Chlamydomonas reinhardtii RPP0 60S acidic ribosomal protein P0

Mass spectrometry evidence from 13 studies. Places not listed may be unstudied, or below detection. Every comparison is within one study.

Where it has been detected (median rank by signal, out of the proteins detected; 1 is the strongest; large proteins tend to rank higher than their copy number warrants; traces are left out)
- cultured cells	rank 62 of 1900 (10 studies, middle half 52 to 73)

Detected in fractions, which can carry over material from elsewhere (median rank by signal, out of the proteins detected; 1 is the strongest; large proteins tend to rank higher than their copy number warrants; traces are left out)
- chloroplasts, low-density membrane	rank 56 of 210 (1 study)
- cultured cells, extracellular vesicles	rank 160 of 1400 (1 study)
- cultured cells, thylakoid membranes	rank 280 of 1300 (1 study)